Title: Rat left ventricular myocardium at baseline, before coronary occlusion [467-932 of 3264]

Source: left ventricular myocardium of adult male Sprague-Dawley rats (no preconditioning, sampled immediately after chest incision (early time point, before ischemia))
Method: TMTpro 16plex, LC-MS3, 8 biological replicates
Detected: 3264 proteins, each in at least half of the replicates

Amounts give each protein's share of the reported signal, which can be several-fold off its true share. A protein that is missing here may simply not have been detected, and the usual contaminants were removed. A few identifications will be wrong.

gene	description	amount (%)
Pgam1	Phosphoglycerate mutase 1	0.048
Serpinb6a	Serpin family B member 6A	0.048
Svil	Supervillin	0.048
Flot1	Flotillin-1	0.048
Atp5mpl	ATP synthase subunit ATP5MPL, mitochondrial	0.048
Pdlim1	PDZ and LIM domain protein 1	0.048
Actb	Actin, cytoplasmic 1	0.048
Rack1	Receptor of-activated protein C kinase 1	0.048
Bcam	Basal cell adhesion molecule	0.047
Agk	Acylglycerol kinase, mitochondrial	0.047
Sgca	Sarcoglycan, alpha	0.047
Ehd2	EH domain-containing protein 2	0.047
Ces1c	Carboxylesterase 1C	0.047
Rpl5	60S ribosomal protein L5	0.047
Hnrnpk	Heterogeneous nuclear ribonucleoprotein K	0.047
Dstn	Destrin	0.047
Grpel1	GrpE protein homolog 1, mitochondrial	0.047
Eef1g	Elongation factor 1-gamma	0.047
Nudc	Nuclear migration protein nudC	0.046
Xpnpep1	X-prolyl aminopeptidase (Aminopeptidase P) 1, soluble, isoform CRA_a	0.046
Hdlbp	Vigilin	0.046
Hadh	Hydroxyacyl-coenzyme A dehydrogenase, mitochondrial	0.046
Ank2	Ankyrin 2	0.046
Capza2	F-actin-capping protein subunit alpha-2	0.046
Utrn	Rattus norvegicus utrophin	0.046
LOC103693367	Myosin-13	0.046
Abcb8	Mitochondrial potassium channel ATP-binding subunit	0.046
Gna13	Guanine nucleotide-binding protein subunit alpha-13	0.046
Ca1	Carbonic anhydrase 1	0.046
Tpmt	Thiopurine S-methyltransferase	0.045
Rps4x	40S ribosomal protein S4	0.045
Ndufb4	NADH:ubiquinone oxidoreductase subunit B4	0.045
Fkbp4	Peptidyl-prolyl cis-trans isomerase FKBP4	0.045
Aldh4a1	Multifunctional fusion protein	0.045
Aars1	Alanine--tRNA ligase, cytoplasmic	0.045
Pabpc4	Polyadenylate-binding protein	0.045
A0A8I6A8X0	Uncharacterized protein	0.045
Taldo1	Transaldolase	0.045
Sord	Sorbitol dehydrogenase	0.045
Dag1	Dystroglycan 1	0.045
Ptgr1	Prostaglandin reductase 1	0.045
LOC100362366	40S ribosomal protein S17	0.045
Rpl12	Large ribosomal subunit protein uL11	0.045
Psmd13	26S proteasome non-ATPase regulatory subunit 13	0.045
Pdk2	[Pyruvate dehydrogenase (acetyl-transferring)] kinase isozyme 2, mitochondrial	0.045
Fkbp3	Peptidylprolyl isomerase	0.044
Tjp1	Tight junction protein ZO-1	0.044
Cox5a	Cytochrome c oxidase subunit 5A, mitochondrial	0.044
Ppid	Peptidyl-prolyl cis-trans isomerase D	0.044
Hspa1a	Heat shock 70 kDa protein 1A	0.044
AABR07066818.1	40S ribosomal protein S2	0.044
Qdpr	Dihydropteridine reductase	0.044
Cstb	Cystatin-B	0.044
Dctn1	Dynactin subunit 1	0.044
Cyfip1	Cytoplasmic FMR1-interacting protein	0.044
Uggt1	UDP-glucose:glycoprotein glucosyltransferase 1	0.044
Hsd17b8	(3R)-3-hydroxyacyl-CoA dehydrogenase	0.044
Zyx	Zyxin	0.044
Hmgcl	Hydroxymethylglutaryl-CoA lyase, mitochondrial	0.043
Ipo5	Importin 5	0.043
Camk2d	Calcium/calmodulin-dependent protein kinase type II subunit delta	0.043
Ctsd	Cathepsin D	0.043
Gda	Guanine deaminase	0.043
Tubb5	Tubulin beta-5 chain	0.043
Hnrnpc	Heterogeneous nuclear ribonucleoprotein C	0.043
Nsfl1c	NSFL1 cofactor p47	0.043
Atp5f1d	ATP synthase F(1) complex subunit delta, mitochondrial	0.043
Dbt	Dihydrolipoamide acetyltransferase component of pyruvate dehydrogenase complex	0.043
Mars	Methionine--tRNA ligase, cytoplasmic	0.043
Mcee	Methylmalonyl CoA epimerase	0.042
Pa2g4	Proliferation-associated protein 2G4	0.042
Hnrnpd	Heterogeneous nuclear ribonucleoprotein D0	0.042
Glo1	Lactoylglutathione lyase	0.042
Tpm4	Tropomyosin alpha-4 chain	0.042
Lmo7	LIM domain 7	0.042
Gys1	Glycogen [starch] synthase, muscle	0.042
Wars1	Tryptophan--tRNA ligase, cytoplasmic	0.042
Xdh	Xanthine dehydrogenase/oxidase	0.042
Rpl6	60S ribosomal protein L6	0.042
Rnh1	Ribonuclease inhibitor	0.042
Rab35	Ras-related protein Rab-35	0.042
Pcmt1	Protein-L-isoaspartate O-methyltransferase	0.042
Atp1a2	Sodium/potassium-transporting ATPase subunit alpha-2	0.042
Gcdh	Glutaryl-CoA dehydrogenase	0.042
Ndrg2	Protein NDRG2	0.042
Gstp1	Glutathione S-transferase P	0.042
Clic4	Chloride intracellular channel protein	0.041
Acad10	Acyl-CoA dehydrogenase family, member 10	0.041
Psmd1	26S proteasome non-ATPase regulatory subunit 1	0.041
Rps25	40S ribosomal protein S25	0.041
Acy1	Aminoacylase 1	0.041
Anxa1	Annexin A1	0.041
Actr3	Actin-related protein 3	0.041
Lama5	Laminin subunit alpha 5	0.041
Txn	Thioredoxin	0.041
H1-5	Histone H1.5	0.041
Ahcy	Adenosylhomocysteinase	0.041
Rab1A	Ras-related protein Rab-1A	0.04
Psmd11	26S proteasome non-ATPase regulatory subunit 11	0.04
Ndufb5	NADH dehydrogenase [ubiquinone] 1 beta subcomplex subunit 5, mitochondrial	0.04
Clpp	ATP-dependent Clp protease proteolytic subunit	0.04
Abce1	ATP-binding cassette subfamily E member 1	0.04
Psma6	Proteasome subunit alpha type-6	0.04
Art3	ADP-ribosyltransferase 3	0.04
Atad1	Outer mitochondrial transmembrane helix translocase	0.04
Fgg	Fibrinogen gamma chain	0.04
Lypla2	Acyl-protein thioesterase 2	0.04
LOC100359687	Mitochondrial ribosomal protein L1	0.039
Auh	Methylglutaconyl-CoA hydratase, mitochondrial	0.039
Tars2	Threonine--tRNA ligase, mitochondrial	0.039
Xirp2	Xin actin-binding repeat-containing protein 2	0.039
Gyg1	Glycogenin-1	0.039
Naxe	NAD(P)H-hydrate epimerase	0.039
ND2	NADH-ubiquinone oxidoreductase chain 2	0.039
Cops4	COP9 signalosome complex subunit 4	0.039
Clpx	ATP-dependent Clp protease ATP-binding subunit clpX-like, mitochondrial	0.039
Hspa12b	Heat shock protein family A (Hsp70) member 12B	0.039
Rab14	Ras-related protein Rab-14	0.039
Ak4	Adenylate kinase 4, mitochondrial	0.039
Ndufb9	NADH dehydrogenase [ubiquinone] 1 beta subcomplex subunit 9	0.039
Gpd1l	Glycerol-3-phosphate dehydrogenase	0.039
Cpt1a	Carnitine O-palmitoyltransferase 1, liver isoform	0.038
Glrx3	Glutaredoxin-3	0.038
Sccpdh	Saccharopine dehydrogenase-like oxidoreductase	0.038
Coq5	2-methoxy-6-polyprenyl-1,4-benzoquinol methylase, mitochondrial	0.038
Msi2	Musashi RNA-binding protein 2	0.038
C5	Complement C5	0.038
Adsl	Adenylosuccinate lyase	0.038
Dip2c	Disco-interacting protein 2 homolog C	0.038
Pdia6	Protein disulfide-isomerase A6	0.038
Txnrd2	Thioredoxin reductase 2, mitochondrial	0.038
Psmb5	Proteasome subunit beta	0.038
Mrps22	Mitochondrial ribosomal protein S22	0.038
Mrpl12	Mitochondrial ribosomal protein L12	0.038
Slc4a1	Anion exchange protein	0.038
Tppp3	Tubulin polymerization-promoting protein family member 3	0.037
Fxn	Frataxin, mitochondrial	0.037
Cat	Catalase	0.037
Mypn	Myopalladin	0.037
Mpst	3-mercaptopyruvate sulfurtransferase	0.037
Pcbp1	Poly(rC)-binding protein 1	0.037
Farsb	Phenylalanine--tRNA ligase beta subunit	0.037
Oxsm	3-oxoacyl-[acyl-carrier-protein] synthase, mitochondrial	0.037
Ap2b1	AP complex subunit beta	0.037
Cast	Calpastatin	0.037
Hars	Histidine--tRNA ligase, cytoplasmic	0.037
Atp5pf	ATP synthase peripheral stalk subunit F6, mitochondrial	0.037
Dap3	Death-associated protein 3	0.037
Rnpep	Aminopeptidase B	0.037
Akr1c15	Aldo-keto reductase family 1 member C15	0.037
Ca2	Carbonic anhydrase 2	0.037
Rpl17	Large ribosomal subunit protein uL22	0.036
Rps23	Small ribosomal subunit protein uS12	0.036
Macf1	Microtubule-actin cross-linking factor 1	0.036
Coq6	Ubiquinone biosynthesis monooxygenase COQ6, mitochondrial	0.036
Myl6	Myl6 protein	0.036
Suox	Sulfite oxidase, mitochondrial	0.036
Pbxip1	Pre-B-cell leukemia transcription factor-interacting protein 1	0.036
LOC100912599	NADH dehydrogenase (ubiquinone) Fe-S protein 6	0.036
Akr1b10	Aldo-keto reductase family 1 member B10	0.036
Serpinf1	Serpin family F member 1	0.036
Vps29	Vacuolar protein sorting-associated protein 29	0.036
Ptgr2	Prostaglandin reductase 2	0.036
Cltb	Clathrin light chain B	0.036
Limch1	LIM and calponin homology domains 1	0.036
Rras2	RAS-related 2	0.036
Timm10	Mitochondrial import inner membrane translocase subunit Tim10	0.036
H1-0	Histone H1.0	0.036
Sec23a	Protein transport protein SEC23	0.036
Ddah2	Putative hydrolase DDAH2	0.036
Rrad	GTP-binding protein	0.036
Rab2a	Ras-related protein Rab-2A	0.036
Ank1	Ankyrin 1	0.036
Ldb3	LIM domain-binding 3	0.036
Pgls	6-phosphogluconolactonase	0.036
Fam120a	Family with sequence similarity 120A	0.036
Fech	Ferrochelatase	0.036
Npm1	Nucleophosmin	0.036
Parvb	Parvin, beta	0.036
Apoo	Apolipoprotein O	0.036
Psmc1	26S proteasome regulatory subunit 4	0.036
Rps27a	Ubiquitin-ribosomal protein eS31 fusion protein	0.036
Slc16a1	Monocarboxylate transporter 1	0.035
Ube2n	Ubiquitin-conjugating enzyme E2 N	0.035
Mug1	Murinoglobulin-1	0.035
Mtx2	Metaxin 2	0.035
Cap1	Adenylyl cyclase-associated protein 1	0.035
Rhot2	Mitochondrial Rho GTPase 2	0.035
Phyh	Phytanoyl-CoA dioxygenase, peroxisomal	0.035
Dst	Dystonin	0.035
Iars	Isoleucine--tRNA ligase	0.035
Ide	Insulin-degrading enzyme	0.035
Ap2a1	AP-2 complex subunit alpha	0.035
Spg7	Mitochondrial inner membrane m-AAA protease component paraplegin	0.035
Actr1a	Alpha-centractin	0.035
Psmc4	26S proteasome regulatory subunit 6B	0.035
Gdi1	Rab GDP dissociation inhibitor alpha	0.035
Synpo2l	Synaptopodin 2-like	0.035
Rab18	Ras-related protein Rab-18	0.035
Nap1l4	Nucleosome assembly protein 1-like 4	0.035
Slc8a1	Sodium/calcium exchanger 1	0.035
Psma7	Proteasome subunit alpha type-7	0.035
Coq3	Coq3 protein	0.035
Mapt	Microtubule-associated protein	0.035
Hnrnpl	Heterogeneous nuclear ribonucleoprotein L	0.034
Igh-6	Igh-6 protein	0.034
Ndufs5	NADH dehydrogenase [ubiquinone] iron-sulfur protein 5	0.034
Lims1	LIM and senescent cell antigen-like-containing domain protein	0.034
Cmbl	Carboxymethylenebutenolidase homolog	0.034
Timm21	Mitochondrial import inner membrane translocase subunit Tim21	0.034
Gpd2	Glycerol-3-phosphate dehydrogenase, mitochondrial	0.034
Nmt1	Glycylpeptide N-tetradecanoyltransferase 1	0.034
Ube2l3	Ube2l3 protein	0.034
Serpina3k	Serine protease inhibitor A3K	0.034
Fahd1	Oxaloacetate tautomerase FAHD1, mitochondrial	0.034
Rtn4ip1	Reticulon 4-interacting protein 1	0.034
Cul5	Cullin-5	0.034
Otub1	Ubiquitin thioesterase OTUB1	0.034
Sgcd	Sarcoglycan, delta	0.034
Psap	Prosaposin	0.034
Eif3c	Eukaryotic translation initiation factor 3 subunit C	0.034
Eef1b2	Elongation factor 1-beta	0.034
Psmd5	26S proteasome non-ATPase regulatory subunit 5	0.034
Aldh1a1	Aldehyde dehydrogenase 1A1	0.034
Abcb7	Iron-sulfur clusters transporter ABCB7, mitochondrial	0.034
Txnl1	Thioredoxin-like protein 1	0.033
Cox6c2	Cytochrome c oxidase subunit 6C-2	0.033
Eif5a	Eukaryotic translation initiation factor 5A-1	0.033
L2hgdh	L-2-hydroxyglutarate dehydrogenase	0.033
Gcn1	GCN1 activator of EIF2AK4	0.033
Sptbn1	Spectrin beta chain	0.033
Actn1	Alpha-actinin-1	0.033
Cops2	COP9 signalosome complex subunit 2	0.033
Nmnat3	Nicotinamide-nucleotide adenylyltransferase	0.033
Usp5	Ubiquitin carboxyl-terminal hydrolase	0.033
Cyb5r3	NADH-cytochrome b5 reductase 3	0.033
Spryd4	SPRY domain-containing protein 4	0.033
Mavs	Mitochondrial antiviral-signaling protein	0.033
Uqcrh	Cytochrome b-c1 complex subunit 6, mitochondrial	0.033
Psmc6	Proteasome 26S subunit, ATPase 6	0.033
Bcat2	Branched-chain-amino-acid aminotransferase, mitochondrial	0.033
Mrpl16	Large ribosomal subunit protein uL16m	0.033
Acsf3	Acyl-CoA synthetase family member 3	0.033
Prkaa2	5'-AMP-activated protein kinase catalytic subunit alpha-2	0.033
Dhrs7c	Dehydrogenase/reductase SDR family member 7C	0.032
Hspb8	Heat shock protein beta-8	0.032
Acad8	Acyl-CoA dehydrogenase family, member 8	0.032
Cdh2	Cadherin-2	0.032
Rab11b	Ras-related protein Rab-11B	0.032
Uqcrq	Cytochrome b-c1 complex subunit 8	0.032
Atp6v1b2	V-type proton ATPase subunit B, brain isoform	0.032
Prkag1	5'-AMP-activated protein kinase subunit gamma-1	0.032
C9	Complement component C9	0.032
Ndufb8	NADH dehydrogenase [ubiquinone] 1 beta subcomplex subunit 8, mitochondrial	0.032
Adk	Adenosine kinase	0.032
Rock2	Rho-associated protein kinase 2	0.032
Dpysl3	Dihydropyrimidinase-like 3, isoform CRA_b	0.032
Synj2bp	Synaptojanin-2-binding protein	0.032
Napg	NSF attachment protein gamma	0.032
Ahsa1	Activator of Hsp90 ATPase activity 1	0.032
Ahnak	AHNAK nucleoprotein	0.032
Rtraf	RNA transcription, translation and transport factor protein	0.032
Clic1	Chloride intracellular channel protein 1	0.032
Bckdhb	2-oxoisovalerate dehydrogenase subunit beta, mitochondrial	0.032
Ank3	Ankyrin-3	0.032
Plaa	Phospholipase A-2-activating protein	0.032
Ryr2	Ryanodine receptor 2	0.032
Esd	S-formylglutathione hydrolase	0.032
Dnpep	Aspartyl aminopeptidase	0.032
Nit2	Omega-amidase NIT2	0.031
Capn2	Calpain-2 catalytic subunit	0.031
Pmm2	Phosphomannomutase	0.031
Rab1b	Ras-related protein Rab-1B	0.031
Usp15	Ubiquitin carboxyl-terminal hydrolase	0.031
LOC100360413	Elongation factor 1-alpha	0.031
LOC100910575	Serine-threonine kinase receptor-associated protein	0.031
Cfl2	Cofilin 2	0.031
Gsto1	Glutathione S-transferase omega-1	0.031
Cdc37	Hsp90 co-chaperone Cdc37	0.031
Gpx4	Phospholipid hydroperoxide glutathione peroxidase	0.031
Ghitm	Growth hormone-inducible transmembrane protein	0.031
Hars2	Histidine--tRNA ligase	0.031
Abca8a	ATP-binding cassette, subfamily A (ABC1), member 8a	0.031
Rpsa	Small ribosomal subunit protein uS2	0.031
Khsrp	Far upstream element-binding protein 2	0.031
Rab3a	Ras-related protein Rab-3A	0.031
Dnajc19	DnaJ heat shock protein family (Hsp40) member C19	0.031
Ran	GTP-binding nuclear protein Ran	0.031
Atp6v1a	H(+)-transporting two-sector ATPase	0.03
Tppp	Tubulin polymerization-promoting protein	0.03
Nt5e	5'-nucleotidase	0.03
Alb	Albumin	0.03
Lypla1	Acyl-protein thioesterase 1	0.03
Ahsg	Alpha-2-HS-glycoprotein	0.03
LOC100910017	60S ribosomal protein L31	0.03
Bcs1l	Mitochondrial chaperone BCS1	0.03
Serbp1	SERPINE1 mRNA-binding protein 1	0.03
Rdx	Radixin	0.03
Nt5c3a	5'-nucleotidase, cytosolic III (Predicted), isoform CRA_b	0.03
Hsd17b4	Peroxisomal multifunctional enzyme type 2	0.03
Endog	Endonuclease	0.03
Pdp1	[Pyruvate dehydrogenase [acetyl-transferring]]-phosphatase 1, mitochondrial	0.03
Ipo7	Importin 7	0.03
Rpl9	60S ribosomal protein L9	0.03
Cfl1	Cofilin-1	0.03
Gspt1	G1 to S phase transition 1	0.03
Ppa1	Inorganic diphosphatase	0.03
Cfh	Complement inhibitory factor H	0.03
Ctnna3	Catenin alpha 3	0.03
Usp9x	Ubiquitinyl hydrolase 1	0.03
Kyat3	Kynurenine aminotransferase III, isoform CRA_a	0.03
Acot11	Acyl-CoA thioesterase 11	0.03
Kars1	Lysyl-tRNA synthetase	0.03
Rars1	Arginine--tRNA ligase, cytoplasmic	0.03
Iscu	Iron-sulfur cluster assembly enzyme	0.03
Supv3l1	ATP-dependent RNA helicase SUPV3L1, mitochondrial	0.029
Nploc4	Nuclear protein localization protein 4 homolog	0.029
Lasp1	LIM and SH3 domain protein 1	0.029
Usp24	Ubiquitin-specific peptidase 24	0.029
Rab21	Ras-related protein Rab-21	0.029
Cndp2	Cytosolic non-specific dipeptidase	0.029
Ezr	Ezrin	0.029
Pank4	4'-phosphopantetheine phosphatase	0.029
Apoh	Beta-2-glycoprotein 1	0.029
Epb41	Protein 4.1	0.029
Crk	Adapter molecule crk	0.029
LOC102557111	WAS/WASL-interacting protein family member 3-like	0.029
Slc27a1	Long-chain fatty acid transport protein 1	0.029
Calm1	Calmodulin-1	0.029
Dhx9	RNA helicase	0.029
Sec31a	Protein transport protein Sec31A	0.029
Gars1	Glycine--tRNA ligase	0.029
Acadsb	Short/branched chain specific acyl-CoA dehydrogenase, mitochondrial	0.029
Hhatl	Hedgehog acyltransferase-like	0.029
Capza1	F-actin-capping protein subunit alpha-1	0.029
Sirt2	NAD-dependent protein deacetylase	0.029
Hspb3	Heat shock 27kDa protein 3	0.029
Prelp	Prolargin	0.029
Arcn1	Coatomer subunit delta	0.029
Uap1l1	UDP-N-acetylglucosamine pyrophosphorylase 1-like 1	0.029
Capns1	Calpain small subunit 1	0.029
Mecr	Enoyl-[acyl-carrier-protein] reductase, mitochondrial	0.029
Blvra	Biliverdin reductase A	0.029
Snx2	Sorting nexin-2	0.029
Pfdn2	Prefoldin subunit 2	0.029
Psmb7	Proteasome subunit beta type-7	0.029
Gstm2	Glutathione S-transferase Mu 2	0.029
Cdc42	Cell division control protein 42 homolog	0.029
Apeh	Acylamino-acid-releasing enzyme	0.029
Actc1	Actin, alpha cardiac muscle 1	0.029
Nae1	NEDD8-activating enzyme E1 regulatory subunit	0.029
psma3l	Proteasome subunit alpha type	0.029
Rabggta	Geranylgeranyl transferase type-2 subunit alpha	0.028
Rpn2	Dolichyl-diphosphooligosaccharide--protein glycosyltransferase subunit 2	0.028
Nme1	Nucleoside diphosphate kinase A	0.028
Pyroxd2	Pyridine nucleotide-disulfide oxidoreductase domain-containing protein 2	0.028
Rps9	Small ribosomal subunit protein uS4	0.028
Uqcr10	Complex III subunit 9	0.028
Armt1	Damage-control phosphatase ARMT1	0.028
Ndufaf1	Complex I intermediate-associated protein 30, mitochondrial	0.028
Spr	Sepiapterin reductase	0.028
Bzw2	eIF5-mimic protein 1	0.028
Timm13	Mitochondrial import inner membrane translocase subunit Tim13	0.028
H2afv	Histone H2A	0.028
Tmem65	RGD1563224 protein	0.028
Psmd6	26S proteasome non-ATPase regulatory subunit 6	0.028
Cox7a2	Cytochrome c oxidase subunit 7A2, mitochondrial	0.028
Kpna3	Karyopherin subunit alpha 3	0.028
Rpl10	Large ribosomal subunit protein uL16	0.028
Rab5c	RAB5C, member RAS oncogene family	0.028
Pnp	Purine nucleoside phosphorylase	0.028
Tnni3k	Serine/threonine-protein kinase TNNI3K	0.028
LOC108348074	Collagen type XV alpha 1 chain	0.028
Napa	Alpha-soluble NSF attachment protein	0.028
Acyp1	Acylphosphatase	0.028
Ckap5	Cytoskeleton-associated protein 5	0.028
Hnrnpul2	Heterogeneous nuclear ribonucleoprotein U-like 2	0.028
Tf	Signal recognition particle receptor subunit beta	0.028
Hrc	Histidine-rich calcium-binding protein	0.028
Vat1	Synaptic vesicle membrane protein VAT-1 homolog	0.028
Ppp2r5a	Serine/threonine-protein phosphatase 2A 56 kDa regulatory subunit	0.028
Gpsm1	G-protein-signaling modulator 1	0.027
Rps6	Small ribosomal subunit protein eS6	0.027
Ube2m	Ubiquitin-conjugating enzyme E2M	0.027
Csrp1	Cysteine and glycine-rich protein 1	0.027
Htra2	HtrA serine peptidase 2	0.027
Mapk14	Mitogen-activated protein kinase 14	0.027
Snrnp200	U5 small nuclear ribonucleoprotein 200 kDa helicase	0.027
Poldip2	DNA polymerase delta-interacting protein 2	0.027
Sorbs2	Sorbin and SH3 domain-containing protein 2	0.027
Clpb	Caseinolytic peptidase B protein homolog	0.027
Dpp4	Dipeptidyl peptidase 4	0.027
Gsk3b	Glycogen synthase kinase-3 beta	0.027
Naa15	N(alpha)-acetyltransferase 15, NatA auxiliary subunit	0.027
Itih3	Inter-alpha-trypsin inhibitor heavy chain H3	0.027
Apoe	Apolipoprotein E	0.027
Vps35	Vacuolar protein sorting-associated protein 35	0.027
Uso1	General vesicular transport factor p115	0.027
Pafah1b1	Platelet-activating factor acetylhydrolase IB subunit alpha	0.027
Tmed10	Transmembrane emp24 domain-containing protein 10	0.027
Dbi	Acyl-CoA-binding protein	0.027
Bgn	Biglycan	0.027
Ttc38	Tetratricopeptide repeat protein 38	0.027
Slc25a20	Mitochondrial carnitine/acylcarnitine carrier protein	0.027
Comt	Catechol O-methyltransferase	0.027
Col6a6	Collagen type VI alpha 6 chain	0.027
Dync1li1	Dynein light intermediate chain	0.027
Sgta	Small glutamine-rich tetratricopeptide repeat-containing protein alpha	0.027
Hint2	Histidine triad nucleotide-binding protein 2	0.027
Plin2	Perilipin 2	0.027
Clu	Clusterin	0.027
Fetub	Fetuin-B	0.027
Arhgdia	Rho GDP-dissociation inhibitor 1	0.027
Pfkp	ATP-dependent 6-phosphofructokinase, platelet type	0.027
Psmd12	Proteasome (Prosome, macropain) 26S subunit, non-ATPase, 12	0.027
Gnb3	Guanine nucleotide binding protein beta 3	0.027
Myh10	Myosin-10	0.027
Kif1c	Kinesin-like protein KIF1C	0.027
Mcpt1	Mast cell protease 1	0.026
Atp5mk	ATP synthase F(0) complex subunit k, mitochondrial	0.026
Elob	Elongin-B	0.026
Rmdn1	Regulator of microtubule dynamics protein 1	0.026
Fam210a	Protein FAM210A	0.026
Nsf	Vesicle-fusing ATPase	0.026
Them4	Acyl-coenzyme A thioesterase THEM4	0.026
Rsu1	RCG55799, isoform CRA_a	0.026
Dhx15	RNA helicase	0.026
Myo1b	Unconventional myosin-Ib	0.026
Cox7a2l	Cox7a2l protein	0.026
Spag9	Sperm-associated antigen 9	0.026
Cfb	Complement factor B	0.026
Ssbp1	Single-stranded DNA-binding protein, mitochondrial	0.026
Rpl24	60S ribosomal protein L24	0.026
Inpp5a	Inositol polyphosphate-5-phosphatase A	0.026
Oxa1l	OXA1L, mitochondrial inner membrane protein	0.026
Rab5b	RAB5B, member RAS oncogene family	0.026
Ptpn11	Tyrosine-protein phosphatase non-receptor type 11	0.026
Eif3b	Eukaryotic translation initiation factor 3 subunit B	0.026
Epb41l2	Erythrocyte membrane protein band 4.1-like 2	0.026
Sfpq	Splicing factor proline and glutamine-rich	0.026
Mtarc2	Mitochondrial amidoxime reducing component 2	0.026
Arhgap1	Rho GTPase-activating protein 1	0.026
Mcam	Cell surface glycoprotein MUC18	0.026
Rpl19	Large ribosomal subunit protein eL19	0.026
Ufd1	Ubiquitin recognition factor in ER-associated degradation protein 1	0.026
Sh3glb1	Endophilin-B1	0.026
Rap1b	Ras-related protein Rap-1b	0.026
Dhrs11	Dehydrogenase/reductase 11	0.026
Pmpcb	Mitochondrial-processing peptidase subunit beta	0.026
Cd36	Platelet glycoprotein 4	0.026
Etf1	Eukaryotic peptide chain release factor subunit 1	0.026
Ddah1	N(G),N(G)-dimethylarginine dimethylaminohydrolase 1	0.026
Ddx39b	Spliceosome RNA helicase Ddx39b	0.026
Cygb	Cytoglobin	0.025
Fyco1	FYVE and coiled-coil domain autophagy adaptor 1	0.025
Nedd4	E3 ubiquitin-protein ligase	0.025
E0A3N4	Serpina3n-like protein	0.025
Stat1	Signal transducer and activator of transcription	0.025
Stmn1	Stathmin	0.025
Mrpl19	Mitochondrial ribosomal protein L19	0.025
Gdi2	Rab GDP dissociation inhibitor beta	0.025
Dynll2	Dynein light chain 2, cytoplasmic	0.025
Slc25a22	Mitochondrial glutamate carrier 1	0.025
Cul4a	RGD1563853 protein	0.025
Rpl7	RCG30479, isoform CRA_b	0.025
Perm1	PPARGC1 and ESRR-induced regulator, muscle 1	0.025